# Toxoplasma gondii TGGT1_316310 Superoxide dismutase

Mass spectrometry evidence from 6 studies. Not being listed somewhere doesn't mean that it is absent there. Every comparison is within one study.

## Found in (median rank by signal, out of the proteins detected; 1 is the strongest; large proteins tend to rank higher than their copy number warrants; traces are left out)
- cultured cells: rank 60 of 2600 (1 study)
- tachyzoites: rank 160 of 4400 (3 studies, 41 to 180)

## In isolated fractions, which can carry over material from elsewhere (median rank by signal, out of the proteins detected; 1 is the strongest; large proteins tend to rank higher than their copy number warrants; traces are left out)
- tachyzoites, secreted proteins: rank 36 of 610 (1 study)
- tachyzoites, vesicle-depleted supernatant: rank 88 of 510 (1 study)

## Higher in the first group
- cultured human cells | Toxoplasma gondii infection vs uninfected | quantified only in infected (n=6)